**CDK6 – Cyclin-dependent kinase 6 in Sus scrofa**

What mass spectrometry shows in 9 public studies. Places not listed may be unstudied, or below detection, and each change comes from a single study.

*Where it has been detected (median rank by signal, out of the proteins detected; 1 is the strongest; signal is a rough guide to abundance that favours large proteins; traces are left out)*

- IPEC-J2 cells | #650 of 2000 (1 study)
- IPEC-J2 cells (Sus scrofa with Salmonella enterica) | #760 of 2100 (1 study)
- peripheral blood mononuclear cells | #1500 of 2800 (1 study)
- pancreatic ductal organoids | #2700 of 8300 (1 study)
- anterior pituitary cells | #2600 of 6400 (1 study)
- lung | #2800 of 6100 (1 study)
- duodenum | #2200 of 3500 (1 study)
- lung | #2700 of 4600 (1 study)
- pancreas | #3600 of 6500 (2 studies, 3100 to 4100)